## CHLRE_14g624201v5 Thioredoxin domain-containing protein, Chlamydomonas reinhardtii

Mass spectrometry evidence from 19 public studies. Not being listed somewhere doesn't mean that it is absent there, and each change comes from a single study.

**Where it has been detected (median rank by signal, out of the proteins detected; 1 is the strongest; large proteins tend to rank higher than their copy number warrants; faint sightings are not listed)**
• cultured cells [rank 940 of 2600 (17 studies, middle half 720 to 1200)]

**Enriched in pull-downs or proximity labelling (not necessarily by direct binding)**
• anti-HA pull-downs from Chlamydomonas reinhardtii cells | HA-tagged uL5 pull-down (chloramphenicol) vs untagged control pull-down | 10x (n=3)
• anti-HA pull-downs from Chlamydomonas reinhardtii cells | HA-tagged uS3 pull-down (chloramphenicol) vs wild-type untagged control pull-down | 61x (n=3)
• anti-HA pull-downs of plastid ribosomes (uL5c-HA) from Chlamydomonas reinhardtii CC-1690 cells vs anti-HA pull-downs from Chlamydomonas reinhardtii CC-1690 cells without HA-tagged protein | uL5c-HA pull-down vs untagged control, both at 25 °C | 40x (n=3)
• anti-HA pull-downs of plastid ribosomes (uL5c-HA) from Chlamydomonas reinhardtii CC-1690 cells vs anti-HA pull-downs from Chlamydomonas reinhardtii CC-1690 cells without HA-tagged protein | uL5c-HA pull-down vs untagged control, both after 15 min at 40 °C | 5.7x (n=3)
• anti-HA pull-downs of plastid ribosomes (uL5c-HA) from Chlamydomonas reinhardtii CC-1690 cells vs anti-HA pull-downs from Chlamydomonas reinhardtii CC-1690 cells without HA-tagged protein | uL5c-HA pull-down vs untagged control, both after 180 min at 40 °C | quantified only in L5-HA 180 min heat (n=3)

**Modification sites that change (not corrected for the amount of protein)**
• S91 phosphorylation (CHLRE_14g624201v5): Chlamydomonas reinhardtii cells | PetD ΔN vs wild type | 3.6x higher (n=4)